Macaca fascicularis GFPT1 – glutamine--fructose-6-phosphate transaminase (isomerizing)

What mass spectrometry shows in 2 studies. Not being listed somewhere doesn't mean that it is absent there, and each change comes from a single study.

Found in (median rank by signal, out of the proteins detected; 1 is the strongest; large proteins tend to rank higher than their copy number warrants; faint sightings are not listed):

- liver; #860 of 4300 (1 study)
- spinal cord; #2100 of 5200 (1 study)
- cerebral cortex; #2400 of 5300 (1 study)